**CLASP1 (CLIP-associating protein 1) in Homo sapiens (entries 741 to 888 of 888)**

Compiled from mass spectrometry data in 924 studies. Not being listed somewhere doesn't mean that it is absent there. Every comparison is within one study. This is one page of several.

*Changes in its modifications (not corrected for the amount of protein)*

* S1196 phosphorylation (Q7Z460): human NCI-H358 lung cancer cells; MRTX1257 (72 h) vs DMSO: 1.5x lower (n=4)
* S1196 phosphorylation (Q7Z460): human HMEC-1 microvascular endothelial cells; calcium ionophore-derived EVs (30 min) vs PBS: 2.4x lower (n=3)
* S1196 phosphorylation (Q7Z460): human ML-1 cells; 10% serum (10 min) vs untreated: 1.6x lower (n=4)
* S1196 phosphorylation (Q7Z460): human OVCAR5 ovarian cancer cells; cisplatin for 24 h vs untreated, V5-CT45 cells: 2x higher (n=4)
* S1196 phosphorylation (Q7Z460): human OVCAR-8 ovarian cancer cells; brigatinib (2.5 µM, 24 h) vs untreated: 1.5x lower (n=3)
* S1196 phosphorylation (Q7Z460): human PANC-1 pancreatic carcinoma cells; vvDD-IL2 vaccinia virus infection vs mock: 1.8x lower (n=4)
* S1196 phosphorylation (Q7Z460): differentiated human SGBS adipocytes at day 12; 2 µM rosiglitazone vs solvent control: 1.9x higher (n=4)
* S1196 phosphorylation (Q7Z460): human pluripotent stem cells differentiating into cerebral organoids; 4 days vs 0 min of differentiation: 1.6x higher (n=4)
* S1196 phosphorylation (Q7Z460): human pluripotent stem cells differentiating into cerebral organoids; 8 days vs 0 min of differentiation: 1.5x higher (n=4)
* S1223 phosphorylation (Q7Z460): human BL-2 Burkitt lymphoma cells; 30 min anti-IgM stimulation vs unstimulated, both with DMSO solvent: 1.6x lower (n=2)
* S1223 phosphorylation (Q7Z460): human retinal pigment epithelial cells; USP7 inhibitor (4 h) vs untreated: 1.4x higher (n=2)
* S1223 phosphorylation (Q7Z460): human retinal pigment epithelial cells; okadaic acid vs untreated: 1.5x higher (n=3)
* S1223 phosphorylation (Q7Z460): human RPE-1 retinal pigment epithelial cells; DYRK1A(WT)-SFB overexpression vs parental: 2.4x higher (n=4)
* S1223 phosphorylation (Q7Z460): human RPE-1 retinal pigment epithelial cells; kinase-dead DYRK1A(K188R)-SFB vs wild-type DYRK1A-SFB overexpression: 2.7x lower (n=4)
* S1223 phosphorylation (Q7Z460): human pluripotent stem cells differentiating into cerebral organoids; 4 days vs 0 min of differentiation: 1.4x higher (n=4)
* S1223 phosphorylation (Q7Z460): human pluripotent stem cells differentiating into cerebral organoids; 8 days vs 0 min of differentiation: 1.4x higher (n=4)
* S1223 phosphorylation (Q7Z460): human SW-480 colorectal adenocarcinoma cells; LB-100 (4 µM, 12 h) vs untreated: 2.3x higher (n=4)
* S1232 phosphorylation (Q7Z460): human retinal pigment epithelial cells; okadaic acid vs untreated: 3.5x higher (n=3)
* S1530 phosphorylation (Q7Z460): human NCI-H358 lung cancer cells; MRTX1257 (72 h) vs DMSO: 1.9x lower (n=4)
* S246 phosphorylation (Q7Z460): human 59M ovarian cancer cells; CT45 siRNA vs control siRNA, carboplatin: 1.6x lower (n=4)
* S246 phosphorylation (Q7Z460): human SH-SY5Y neuroblastoma cells, serum-starved for 4 h; insulin (10 nM, 15 min) vs unstimulated: 1.5x higher (n=5)
* S246 phosphorylation (Q7Z460): human SH-SY5Y neuroblastoma cells, serum-starved for 4 h; 1Ins analog (10 nM, 15 min) vs unstimulated: 1.6x higher (n=6)
* S246 phosphorylation (Q7Z460): human U251 glioblastoma cells; 10 µM L41 (72 h) vs untreated: 1.8x higher (n=4)
* S280 phosphorylation (Q7Z460): human BL-2 Burkitt lymphoma cells; 30 min anti-IgM stimulation vs unstimulated, both with DMSO solvent: 1.4x higher (n=2)
* S280 phosphorylation (Q7Z460): human ML-1 cells; 10% serum (10 min) vs untreated: 7.3x higher (n=4)
* S285 phosphorylation (Q7Z460): human BL-2 Burkitt lymphoma cells; 30 min anti-IgM stimulation vs unstimulated, both with DMSO solvent: 1.4x higher (n=2)
* S545 phosphorylation (Q7Z460): human ML-1 cells; 10% serum (10 min) vs untreated: 1.8x lower (n=4)
* S559 phosphorylation (Q7Z460): human BL-2 Burkitt lymphoma cells; 30 min anti-IgM stimulation vs unstimulated, both with DMSO solvent: 1.5x lower (n=2)
* S559 phosphorylation (Q7Z460): human cardiac myocytes (HCM) in culture; 10% serum (10 min) vs untreated: 1.9x lower (n=4)
* S559 phosphorylation (Q7Z460): human retinal pigment epithelial cells; okadaic acid vs untreated: 1.4x lower (n=3)
* S559 phosphorylation (Q7Z460): human RPE1 epithelial cells; DYRK1B-SFB overexpression (doxycycline, 36 h) vs DYRK1B control line: 2.2x lower (n=2)
* S559 phosphorylation (Q7Z460): human RPE-1 retinal pigment epithelial cells; DYRK1A(WT)-SFB overexpression vs parental: 1.6x higher (n=4)
* S559 phosphorylation (Q7Z460): human RPE-1 retinal pigment epithelial cells; kinase-dead DYRK1A(K188R)-SFB vs wild-type DYRK1A-SFB overexpression: 1.5x lower (n=4)
* S559 phosphorylation (Q7Z460): differentiated human SGBS adipocytes at day 12; 2 µM rosiglitazone vs solvent control: 3.3x higher (n=4)
* S559 phosphorylation (Q7Z460): human pluripotent stem cells differentiating into cerebral organoids; 4 days vs 0 min of differentiation: 2.1x higher (n=4)
* S559 phosphorylation (Q7Z460): human pluripotent stem cells differentiating into cerebral organoids; 8 days vs 0 min of differentiation: 3.2x higher (n=4)
* S559 phosphorylation (Q7Z460): human SW-480 colorectal adenocarcinoma cells; LB-100 (4 µM, 12 h) vs untreated: 3.2x higher (n=4)
* S559 phosphorylation (Q7Z460): human U251 glioblastoma cells; 10 µM L41 (72 h) vs untreated: 2.2x lower (n=4)
* S568 phosphorylation (Q7Z460): human BL-2 Burkitt lymphoma cells; 30 min anti-IgM stimulation vs unstimulated, both with DMSO solvent: 1.4x higher (n=2)
* S568 phosphorylation (Q7Z460): human RPE1 epithelial cells; DYRK1B-SFB overexpression (doxycycline, 36 h) vs DYRK1B control line: 1.5x higher (n=2)
* S572 phosphorylation (Q7Z460): human NCI-H358 lung cancer cells; MRTX1257 (72 h) vs DMSO: 1.5x lower (n=4)
* S572 phosphorylation (Q7Z460): human retinal pigment epithelial cells; USP7 inhibitor (2 h) vs untreated: 1.3x lower (n=3)
* S572 phosphorylation (Q7Z460): human retinal pigment epithelial cells; USP7 inhibitor (4 h) vs untreated: 1.7x lower (n=2)
* S572 phosphorylation (Q7Z460): human retinal pigment epithelial cells; okadaic acid vs untreated: 2.4x lower (n=3)
* S572 phosphorylation (Q7Z460): human pluripotent stem cells differentiating into cerebral organoids; 4 days vs 0 min of differentiation: 1.5x higher (n=4)
* S572 phosphorylation (Q7Z460): human pluripotent stem cells differentiating into cerebral organoids; 8 days vs 0 min of differentiation: 1.4x higher (n=4)
* S579 phosphorylation (Q7Z460): human RPE1 epithelial cells; DYRK1B-SFB overexpression (doxycycline, 36 h) vs DYRK1B control line: 1.8x lower (n=2)
* S582 phosphorylation (Q7Z460): human BL-2 Burkitt lymphoma cells; 30 min anti-IgM stimulation vs unstimulated, both with DMSO solvent: 1.4x higher (n=2)
* S588 phosphorylation (Q7Z460): human 59M ovarian cancer cells; CT45 siRNA vs control siRNA, carboplatin: 1.9x lower (n=4)
* S588 phosphorylation (Q7Z460): human HaCaT cells; 10% serum (10 min) vs untreated: 2.5x higher (n=4)
* S588 phosphorylation (Q7Z460): human HCT116 cells; Salmonella infection (2 h) vs uninfected: 1.6x higher (n=3)
* S588 phosphorylation (Q7Z460): human HCT116 cells; Salmonella infection for 2 h vs 30 min: 1.8x higher (n=3)
* S588 phosphorylation (Q7Z460): human pluripotent stem cells differentiating into cerebral organoids; 1 day vs 0 min of differentiation: 1.5x higher (n=4)
* S588 phosphorylation (Q7Z460): human pluripotent stem cells differentiating into cerebral organoids; 4 days vs 0 min of differentiation: 1.5x higher (n=4)
* S588 phosphorylation (Q7Z460): human pluripotent stem cells differentiating into cerebral organoids; 8 days vs 0 min of differentiation: 1.5x higher (n=4)
* S590 phosphorylation (Q7Z460): human cardiac myocytes (HCM) in culture; 10% serum (10 min) vs untreated: 9.1x lower (n=4)
* S594 phosphorylation (Q7Z460): human 59M ovarian cancer cells; CT45 siRNA vs control siRNA, untreated: 2.2x lower (n=4)
* S594 phosphorylation (Q7Z460): human 59M ovarian cancer cells; CT45 siRNA vs control siRNA, carboplatin: 3.4x lower (n=4)
* S594 phosphorylation (Q7Z460): human cardiac myocytes (HCM) in culture; 10% serum (10 min) vs untreated: 1.8x lower (n=4)
* S594 phosphorylation (Q7Z460): human DLD-1 cells; 10% serum (10 min) vs untreated: 1.8x lower (n=4)
* S594 phosphorylation (Q7Z460): human PANC-1 pancreatic carcinoma cells; vvDD-IL2 vaccinia virus infection vs mock: 1.4x lower (n=4)
* S594 phosphorylation (Q7Z460): human pancreatic ductal adenocarcinoma cells; copanlisib plus subasumstat (24 h) vs vehicle control (24 h): 1.8x higher (n=3)
* S594 phosphorylation (Q7Z460): human retinal pigment epithelial cells; okadaic acid vs untreated: 4.5x higher (n=3)
* S594 phosphorylation (Q7Z460): human RPE1 epithelial cells; DYRK1B-SFB overexpression (doxycycline, 36 h) vs DYRK1B control line: 1.4x higher (n=2)
* S594 phosphorylation (Q7Z460): human RPE-1 retinal pigment epithelial cells; DYRK1A(WT)-SFB overexpression vs parental: 1.9x lower (n=4)
* S594 phosphorylation (Q7Z460): human RPE-1 retinal pigment epithelial cells; kinase-dead DYRK1A(K188R)-SFB vs wild-type DYRK1A-SFB overexpression: 1.6x higher (n=4)
* S594 phosphorylation (Q7Z460): human pluripotent stem cells differentiating into cerebral organoids; 4 days vs 0 min of differentiation: 1.4x higher (n=4)
* S594 phosphorylation (Q7Z460): human SW837 colorectal cancer cells; MRTX1257 (24 h) vs DMSO: 1.3x lower (n=4)
* S594 phosphorylation (Q7Z460): human SW837 colorectal cancer cells; MRTX1257 (72 h) vs DMSO: 1.5x lower (n=4)
* S598 phosphorylation (Q7Z460): human RPE-1 retinal pigment epithelial cells; DYRK1A(WT)-SFB overexpression vs parental: 1.4x lower (n=4)
* S598 phosphorylation (Q7Z460): human pluripotent stem cells differentiating into cerebral organoids; 4 days vs 0 min of differentiation: 1.6x higher (n=4)
* S598 phosphorylation (Q7Z460): human pluripotent stem cells differentiating into cerebral organoids; 8 days vs 0 min of differentiation: 1.7x higher (n=4)
* S598 and/or S600 phosphorylation (Q7Z460): human U2OS cells; SP600125 (10 µM, 48 h) vs DMSO: 1.3x lower (n=3)
* S600 phosphorylation (Q7Z460): human 59M ovarian cancer cells; CT45 siRNA vs control siRNA, carboplatin: 2.6x lower (n=4)
* S600 phosphorylation (Q7Z460): human foreskin fibroblast HFF-1 cells; monkeypox virus infection (12 h) vs mock: 1.7x higher (n=5)
* S600 phosphorylation (Q7Z460): human PANC-1 pancreatic carcinoma cells; vvDD-IL2 vaccinia virus infection vs mock: 1.6x lower (n=4)
* S600 phosphorylation (Q7Z460): differentiated human SGBS adipocytes at day 12 vs human SGBS preadipocytes; differentiated adipocytes (solvent) vs preadipocytes: 3.3x higher (n=4)
* S600 phosphorylation (Q7Z460): human pluripotent stem cells differentiating into cerebral organoids; 4 days vs 0 min of differentiation: 1.8x higher (n=4)
* S600 phosphorylation (Q7Z460): human pluripotent stem cells differentiating into cerebral organoids; 8 days vs 0 min of differentiation: 1.9x higher (n=4)
* S636 phosphorylation (Q7Z460): human cardiac myocytes (HCM) in culture; 10% serum (10 min) vs untreated: 2.1x lower (n=4)
* S636 phosphorylation (Q7Z460): human DLD-1 cells; 10% serum (10 min) vs untreated: 79x lower (n=4)
* S636 phosphorylation (Q7Z460): human ML-1 cells; 10% serum (10 min) vs untreated: 1.9x lower (n=4)
* S636 phosphorylation (Q7Z460): human RPE1 epithelial cells; DYRK1B-SFB overexpression (doxycycline, 36 h) vs DYRK1B control line: 1.4x lower (n=2)
* S646 phosphorylation (Q7Z460): human 5637 bladder cancer cells; hypoxia and glucose deprivation vs normoxia and glucose-replete: 2x lower (n=3)
* S646 phosphorylation (Q7Z460): human BT-474 cells; 10% serum (10 min) vs untreated: 1.6x higher (n=4)
* S646 phosphorylation (Q7Z460): human coronary artery endothelial cells in culture; VEGFA (5 min) vs untreated: 2.2x higher (n=4)
* S646 phosphorylation (Q7Z460): human coronary artery endothelial cells in culture; VEGFA (15 min) vs untreated: 2.3x higher (n=4)
* S646 phosphorylation (Q7Z460): human DLD-1 cells; 10% serum (10 min) vs untreated: 2x higher (n=4)
* S646 phosphorylation (Q7Z460): human NCI-H358 lung cancer cells; MRTX1257 (24 h) vs DMSO: 1.7x lower (n=4)
* S646 phosphorylation (Q7Z460): human HaCaT cells; 10% serum (10 min) vs untreated: 1.9x higher (n=4)
* S646 phosphorylation (Q7Z460): human foreskin fibroblast HFF-1 cells; monkeypox virus infection (12 h) vs mock: 3.8x higher (n=5)
* S646 phosphorylation (Q7Z460): human foreskin fibroblast HFF-1 cells; monkeypox virus infection (24 h) vs mock: 2.6x higher (n=5)
* S646 phosphorylation (Q7Z460): human Jurkat T cells; activation for 18 h vs unstimulated: 2x higher (n=3)
* S646 phosphorylation (Q7Z460): human PANC-1 pancreatic carcinoma cells; vvDD-IL2 vaccinia virus infection vs mock: 1.4x lower (n=4)
* S646 phosphorylation (Q7Z460): human RPE-1 retinal pigment epithelial cells; DYRK1A(WT)-SFB overexpression vs parental: 1.3x lower (n=4)
* S646 phosphorylation (Q7Z460): human RPE-1 retinal pigment epithelial cells; kinase-dead DYRK1A(K188R)-SFB vs wild-type DYRK1A-SFB overexpression: 1.4x higher (n=4)
* S646 phosphorylation (Q7Z460): differentiated human SGBS adipocytes at day 12; 2 µM rosiglitazone vs solvent control: 2.1x higher (n=4)
* S646 phosphorylation (Q7Z460): human SH-SY5Y neuroblastoma cells stably expressing TrkB; trametinib plus gefitinib pretreatment vs no inhibitor, both stimulated with BDNF for 45 min: 1.8x lower (n=3)
* S646 phosphorylation (Q7Z460): human pluripotent stem cells differentiating into cerebral organoids; 4 days vs 0 min of differentiation: 1.5x higher (n=4)
* S646 phosphorylation (Q7Z460): human pluripotent stem cells differentiating into cerebral organoids; 8 days vs 0 min of differentiation: 1.4x higher (n=4)
* S646 phosphorylation (Q7Z460): human SW-480 colorectal adenocarcinoma cells; LB-100 (4 µM, 12 h) vs untreated: 1.6x higher (n=4)
* S646 phosphorylation (Q7Z460): human SW837 colorectal cancer cells; MRTX1257 (72 h) vs DMSO: 1.5x higher (n=4)
* S647 phosphorylation (Q7Z460): human retinal pigment epithelial cells; okadaic acid vs untreated: 1.9x higher (n=3)
* S649 phosphorylation (Q7Z460): human DLD-1 cells; 10% serum (10 min) vs untreated: 93x lower (n=4)
* S649 phosphorylation (Q7Z460): human HaCaT cells; 10% serum (10 min) vs untreated: 41x lower (n=4)
* S649 phosphorylation (Q7Z460): human HepG2 cells; 10% serum (10 min) vs untreated: 19x lower (n=4)
* S649 phosphorylation (Q7Z460): human foreskin fibroblast HFF-1 cells; monkeypox virus infection (12 h) vs mock: 2.7x higher (n=5)
* S649 phosphorylation (Q7Z460): human foreskin fibroblast HFF-1 cells; monkeypox virus infection (24 h) vs mock: 1.6x higher (n=5)
* S649 phosphorylation (Q7Z460): human ML-1 cells; 10% serum (10 min) vs untreated: 42x lower (n=4)
* S649 phosphorylation (Q7Z460): human PANC-1 pancreatic carcinoma cells; vvDD-IL2 vaccinia virus infection vs mock: 1.4x lower (n=4)
* S649 phosphorylation (Q7Z460): human pluripotent stem cells differentiating into cerebral organoids; 4 days vs 0 min of differentiation: 1.7x higher (n=4)
* S649 phosphorylation (Q7Z460): human pluripotent stem cells differentiating into cerebral organoids; 8 days vs 0 min of differentiation: 2x higher (n=4)
* S649 phosphorylation (Q7Z460): orthotopic xenograft tumours of human HPAF-II pancreatic cancer cells in NSG mice; ETC-159 (56 h) vs vehicle: 2.9x higher (n=5)
* S674 phosphorylation (Q7Z460): human pluripotent stem cells differentiating into cerebral organoids; 8 days vs 0 min of differentiation: 2.8x higher (n=4)
* S676 phosphorylation (Q7Z460): human pluripotent stem cells differentiating into cerebral organoids; 4 days vs 0 min of differentiation: 2x higher (n=4)
* S676 phosphorylation (Q7Z460): human pluripotent stem cells differentiating into cerebral organoids; 8 days vs 0 min of differentiation: 2.4x higher (n=4)
* S684 phosphorylation (Q7Z460): human pluripotent stem cells differentiating into cerebral organoids; 8 days vs 0 min of differentiation: 2.7x higher (n=4)
* S727 and/or S731 phosphorylation (Q7Z460): human PANC-1 pancreatic carcinoma cells; vvDD-IL2 vaccinia virus infection vs mock: 1.7x lower (n=4)
* S727 and/or S731 phosphorylation (Q7Z460): human RPE-1 retinal pigment epithelial cells; kinase-dead DYRK1A(K188R)-SFB vs wild-type DYRK1A-SFB overexpression: 1.5x lower (n=4)
* S727 and/or T730 phosphorylation (Q7Z460): human retinal pigment epithelial cells; okadaic acid vs untreated: 1.3x lower (n=3)
* S787 phosphorylation (Q7Z460): human DLD-1 cells; 10% serum (10 min) vs untreated: 2.9x lower (n=4)
* S795 phosphorylation (Q7Z460): human retinal pigment epithelial cells; okadaic acid vs untreated: 5.7x higher (n=3)
* S795 phosphorylation (Q7Z460): human WM239a melanoma cells stably expressing BRAF V600E; trametinib (1 µM, 2 h) vs DMSO: 3.7x lower (n=4)
* S797 phosphorylation (Q7Z460): washed blood platelets from healthy adult volunteers; CRP-XL (10 µg/ml, 5 min) vs resting: 1.6x lower (n=5)
* S797 phosphorylation (Q7Z460): human cardiac myocytes (HCM) in culture; 10% serum (10 min) vs untreated: 8.2x lower (n=4)
* S797 phosphorylation (Q7Z460): human DLD-1 cells; 10% serum (10 min) vs untreated: 1.9x lower (n=4)
* S797 phosphorylation (Q7Z460): human PANC-1 pancreatic carcinoma cells; vvDD-IL2 vaccinia virus infection vs mock: 1.9x lower (n=4)
* S797 phosphorylation (Q7Z460): differentiated human SGBS adipocytes at day 12 vs human SGBS preadipocytes; differentiated adipocytes (solvent) vs preadipocytes: 2.4x higher (n=4)
* T1095 phosphorylation (Q7Z460): human 59M ovarian cancer cells; CT45 siRNA vs control siRNA, untreated: 1.7x lower (n=4)
* T1095 phosphorylation (Q7Z460): human PANC-1 pancreatic carcinoma cells; vvDD-IL2 vaccinia virus infection vs mock: 1.5x lower (n=4)
* T574 phosphorylation (Q7Z460): human pluripotent stem cells differentiating into cerebral organoids; 4 days vs 0 min of differentiation: 1.6x higher (n=4)
* T574 phosphorylation (Q7Z460): human pluripotent stem cells differentiating into cerebral organoids; 8 days vs 0 min of differentiation: 1.7x higher (n=4)
* T591 phosphorylation (Q7Z460): human retinal pigment epithelial cells; okadaic acid vs untreated: 2.6x higher (n=3)
* T651 phosphorylation (Q7Z460): human NCI-H358 lung cancer cells; MRTX1257 (24 h) vs DMSO: 1.8x higher (n=4)
* T651 phosphorylation (Q7Z460): human retinal pigment epithelial cells; okadaic acid vs untreated: 1.6x higher (n=3)
* T656 phosphorylation (Q7Z460): human 59M ovarian cancer cells; CT45 siRNA vs control siRNA, untreated: 1.8x higher (n=4)
* T711 phosphorylation (Q7Z460): human BL-2 Burkitt lymphoma cells; 30 min anti-IgM stimulation vs unstimulated, both with DMSO solvent: 2.2x lower (n=2)
* T711 phosphorylation (Q7Z460): human NCI-H358 lung cancer cells; MRTX1257 (72 h) vs DMSO: 1.4x lower (n=4)
* T711 phosphorylation (Q7Z460): human HaCaT cells; 10% serum (10 min) vs untreated: 3.8x lower (n=4)
* T711 phosphorylation (Q7Z460): human MIA PaCa-2 cells; 10% serum (10 min) vs untreated: 2.7x lower (n=4)
* T711 phosphorylation (Q7Z460): human OVCAR5 ovarian cancer cells; cisplatin for 24 h vs untreated, V5 control cells: 2.2x higher (n=4)
* T711 phosphorylation (Q7Z460): human OVCAR5 ovarian cancer cells; cisplatin for 24 h vs untreated, V5-CT45 cells: 2.7x higher (n=4)
* T711 phosphorylation (Q7Z460): human RPE1 epithelial cells; DYRK1B-SFB overexpression (doxycycline, 36 h) vs DYRK1B control line: 1.7x higher (n=2)
* T711 phosphorylation (Q7Z460): differentiated human SGBS adipocytes at day 12; 2 µM rosiglitazone vs solvent control: 1.9x lower (n=4)
* T711 phosphorylation (Q7Z460): differentiated human SGBS adipocytes at day 12 vs human SGBS preadipocytes; differentiated adipocytes (solvent) vs preadipocytes: quantified only in solvent (n=4)
* T796 phosphorylation (Q7Z460): washed blood platelets from healthy adult volunteers; CRP-XL (10 µg/ml, 5 min) vs resting: 1.9x lower (n=5)
* T798 phosphorylation (Q7Z460): differentiated human SGBS adipocytes at day 12 vs human SGBS preadipocytes; differentiated adipocytes (solvent) vs preadipocytes: 2.1x higher (n=4)
* Y525 tyrosine phosphorylation (Q7Z460): human TMD8 B-cell lymphoma cells; CSK inhibitor (120 min) vs DMSO: 2.2x lower (n=3)